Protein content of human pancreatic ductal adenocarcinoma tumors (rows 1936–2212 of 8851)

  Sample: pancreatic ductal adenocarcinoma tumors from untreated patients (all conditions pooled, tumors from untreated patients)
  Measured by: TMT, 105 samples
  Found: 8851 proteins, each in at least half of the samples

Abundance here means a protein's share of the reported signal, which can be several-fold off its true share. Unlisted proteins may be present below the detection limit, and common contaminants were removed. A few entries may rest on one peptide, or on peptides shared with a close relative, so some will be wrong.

  GOPC; 98 ppm
  GET3; 98 ppm
  GPD1L; 98 ppm
  ITGAM; 98 ppm
  METAP1; 98 ppm
  ECHDC1; 98 ppm
  CNPY4; 98 ppm
  FSTL1; 98 ppm
  CALB2; 98 ppm
  RAB8A; 98 ppm
  PITHD1; 97 ppm
  FNBP1; 97 ppm
  DCPS; 97 ppm
  ERGIC1; 97 ppm
  TM9SF2; 97 ppm
  NUP160; 97 ppm
  CCDC25; 97 ppm
  IRF2BP2; 97 ppm
  CRAT; 97 ppm
  SCLY; 97 ppm
  CPT2; 97 ppm
  MFAP2; 97 ppm
  NT5C; 97 ppm
  PDLIM2; 97 ppm
  GBP2; 97 ppm
  SMU1; 97 ppm
  TINAGL1; 97 ppm
  SEC61A1; 97 ppm
  CYBA; 97 ppm
  CETN2; 97 ppm
  TFRC; 97 ppm
  U2SURP; 97 ppm
  EMD; 96 ppm
  SYK; 96 ppm
  CASK; 96 ppm
  CLCA1; 96 ppm
  GCA; 96 ppm
  PSME3; 96 ppm
  GON7; 96 ppm
  DTYMK; 96 ppm
  NCLN; 96 ppm
  RAB5B; 96 ppm
  HK2; 96 ppm
  GOLGA3; 96 ppm
  NHLRC2; 96 ppm
  TNRC6B; 96 ppm
  USP8; 96 ppm
  ACOX1; 96 ppm
  PCYT1A; 95 ppm
  SEC23B; 95 ppm
  MMP9; 95 ppm
  CPSF7; 95 ppm
  TSG101; 95 ppm
  RAB18; 95 ppm
  ELMO2; 95 ppm
  S100A2; 95 ppm
  GLRX; 95 ppm
  VPS25; 95 ppm
  P4HA2; 95 ppm
  YKT6; 94 ppm
  FAHD1; 94 ppm
  VPS26A; 94 ppm
  ACTL6A; 94 ppm
  HIP1; 94 ppm
  GNB4; 94 ppm
  NUP98; 94 ppm
  ZMPSTE24; 94 ppm
  GPS1; 94 ppm
  DPY30; 94 ppm
  SNTB1; 94 ppm
  RPS6KA3; 94 ppm
  FTH1; 94 ppm
  CAD; 93 ppm
  DUT; 93 ppm
  STAT6; 93 ppm
  PRPF31; 93 ppm
  HDHD2; 93 ppm
  SUPT5H; 93 ppm
  CDC42BPB; 93 ppm
  MYO1E; 93 ppm
  LSM4; 93 ppm
  AAMDC; 93 ppm
  POGLUT3; 93 ppm
  OPTN; 93 ppm
  DERA; 93 ppm
  THUMPD3; 93 ppm
  LSM2; 93 ppm
  IGLV4-60; 92 ppm
  SEC24C; 92 ppm
  STXBP3; 92 ppm
  CASP1; 92 ppm
  NSUN2; 92 ppm
  GGH; 92 ppm
  SCAMP3; 92 ppm
  WBP11; 92 ppm
  SRM; 92 ppm
  TMX1; 92 ppm
  ARPP19; 92 ppm
  EHMT2; 92 ppm
  ALDH4A1; 92 ppm
  ALDOB; 92 ppm
  CORO2A; 92 ppm
  C8G; 92 ppm
  EIF3M; 92 ppm
  ACOT13; 92 ppm
  GRIPAP1; 92 ppm
  PPME1; 91 ppm
  CRK; 91 ppm
  PIN1; 91 ppm
  MISP3; 91 ppm
  PGM2L1; 91 ppm
  HSPA12A; 91 ppm
  COX7B; 91 ppm, detected in 103 of 105
  RPL36; 91 ppm
  SMARCA5; 91 ppm
  GAR1; 91 ppm
  HM13; 91 ppm
  ABCD3; 91 ppm
  PRCP; 91 ppm
  ATP6V0D1; 91 ppm
  MYO1G; 91 ppm
  SKIC8; 91 ppm
  GREM1; 91 ppm
  TMEM109; 90 ppm
  ATP6V1H; 90 ppm
  SRRM1; 90 ppm
  SSC5D; 90 ppm
  CAPS; 90 ppm
  ZFR; 90 ppm
  NIF3L1; 90 ppm
  CTBP1; 90 ppm
  ARRB1; 90 ppm
  UQCRQ; 90 ppm
  HKDC1; 90 ppm
  ACAT2; 90 ppm
  AKT1; 90 ppm
  DCTN6; 90 ppm
  NAPG; 89 ppm
  PRPS2; 89 ppm
  ENSG00000078808; 89 ppm
  PGRMC1; 89 ppm
  PTPN12; 89 ppm
  CD46; 89 ppm
  BCAT2; 89 ppm
  LARP4B; 89 ppm
  SH3GLB2; 89 ppm
  UBXN4; 89 ppm
  PFAS; 89 ppm
  TIAL1; 89 ppm
  AMY2B; 89 ppm, detected in 102 of 105
  PPY; 89 ppm
  JAK1; 89 ppm
  PPIH; 89 ppm
  NEK7; 89 ppm
  SCGN; 89 ppm
  DIS3; 89 ppm
  WDR82; 89 ppm
  APOL1; 88 ppm
  CIB1; 88 ppm
  DPP9; 88 ppm
  RAP1GDS1; 88 ppm
  CISD2; 88 ppm
  ATG3; 88 ppm
  DST; 88 ppm
  DOCK4; 88 ppm
  ATP5ME; 88 ppm
  FILIP1L; 88 ppm
  NT5C3A; 88 ppm
  ENSG00000270467; 88 ppm
  TRIOBP; 88 ppm
  DTX3L; 88 ppm
  DHRS4; 88 ppm
  TRIP10; 88 ppm
  SRC; 88 ppm
  LARP1; 88 ppm
  PNO1; 87 ppm, detected in 88 of 105
  STX12; 87 ppm
  NIPSNAP1; 87 ppm
  GLUD1; 87 ppm
  ABHD11; 87 ppm
  PALM; 87 ppm
  ARFGEF2; 87 ppm
  BIN2; 87 ppm
  ECI2; 87 ppm
  RAB5C; 87 ppm
  PBDC1; 87 ppm
  SP100; 87 ppm
  SEC16A; 87 ppm
  OPLAH; 87 ppm
  PGM5; 87 ppm
  PPIL3; 87 ppm
  SCRIB; 86 ppm
  NAA15; 86 ppm
  GSDMD; 86 ppm
  RANGAP1; 86 ppm
  CENPV; 86 ppm
  FAU; 86 ppm
  CILP; 86 ppm
  SLC2A1; 86 ppm
  PRRC2C; 86 ppm
  GNPAT; 86 ppm
  NDUFS8; 86 ppm
  RSL1D1; 86 ppm
  PRMT5; 86 ppm
  UMPS; 85 ppm
  NAGA; 85 ppm
  THSD4; 85 ppm
  ACBD5; 85 ppm
  CKAP5; 85 ppm
  RPL36AL; 85 ppm
  SLC25A11; 85 ppm
  CNRIP1; 85 ppm
  FNIP2; 85 ppm, detected in 96 of 105
  SEPTIN6; 85 ppm
  MAPRE2; 85 ppm
  SNTB2; 85 ppm
  CLSTN1; 85 ppm
  WASL; 85 ppm
  IFIT1; 85 ppm
  FCHO2; 85 ppm
  YTHDF2; 85 ppm
  ITGAX; 85 ppm
  SCRN2; 85 ppm
  QNG1; 85 ppm
  VILL; 85 ppm
  SYNE1; 84 ppm
  APOBR; 84 ppm
  HIP1R; 84 ppm
  SLPI; 84 ppm
  METAP2; 84 ppm
  PRSS3; 84 ppm
  BCAR1; 84 ppm
  EML1; 84 ppm
  PLOD1; 84 ppm
  LSM14A; 84 ppm
  AP2A2; 84 ppm
  SARDH; 84 ppm
  OCIAD1; 84 ppm
  CIAPIN1; 84 ppm
  MAN2B1; 84 ppm
  APIP; 84 ppm
  TACSTD2; 84 ppm
  SEH1L; 84 ppm
  NUP214; 84 ppm
  RPS10; 84 ppm
  NDUFS5; 83 ppm
  PPP1R9B; 83 ppm
  AFG3L2; 83 ppm
  NOVA2; 83 ppm, detected in 100 of 105
  ABHD10; 83 ppm
  FNDC3A; 83 ppm
  OXSR1; 83 ppm
  RAB27A; 83 ppm
  PTPN23; 83 ppm
  ILVBL; 83 ppm
  SCCPDH; 83 ppm
  SRSF5; 83 ppm
  SF3B4; 83 ppm
  NUP62; 83 ppm
  PHF3; 83 ppm
  NUP50; 83 ppm
  RBM22; 83 ppm
  NUP153; 83 ppm
  IDE; 82 ppm
  RP2; 82 ppm
  LIN7C; 82 ppm
  AGPS; 82 ppm
  RCC1; 82 ppm
  THOP1; 82 ppm
  UBASH3B; 82 ppm, detected in 102 of 105
  LOXL1; 82 ppm
  NSDHL; 82 ppm
  CDC5L; 82 ppm
  BRK1; 82 ppm
  TSFM; 82 ppm
  ACTR1B; 82 ppm
  ZNF638; 82 ppm